Cacna1c (Voltage-dependent L-type calcium channel subunit alpha-1C), Rattus norvegicus

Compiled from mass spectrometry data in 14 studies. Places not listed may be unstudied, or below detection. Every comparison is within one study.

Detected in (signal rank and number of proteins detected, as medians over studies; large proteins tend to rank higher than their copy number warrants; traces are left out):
- heart; no. 2200 of 6400 (3 studies, 1300 to 3100)
- left ventricle; no. 2200 of 5400 (1 study)
- lateral septum; no. 1900 of 3800 (1 study)
- heart left ventricle; no. 2100 of 3400 (3 studies, 1200 to 2300)
- right ventricle; no. 2700 of 5300 (1 study)
- left atrium; no. 3400 of 5600 (1 study)
- right atrium; no. 3500 of 5700 (1 study)
- frontal cortex; no. 3600 of 5800 (2 studies, 2600 to 4700)
- primitive heart tube; no. 4300 of 7100 (1 study)
- hippocampus; no. 5300 of 8500 (2 studies, 4400 to 6100)

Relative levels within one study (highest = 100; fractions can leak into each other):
- left ventricle 100, right ventricle 61, right atrium 35, left atrium 34

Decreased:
- Tbx18 transduction vs GFP transduction — neonatal rat ventricular myocytes in culture — 1.6-fold (n=5)

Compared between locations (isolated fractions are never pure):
- left atrium vs left ventricle — heart tissue of rats — 2.9-fold lower (n=3)
- right atrium vs right ventricle — heart tissue of rats — 1.7-fold lower (n=3)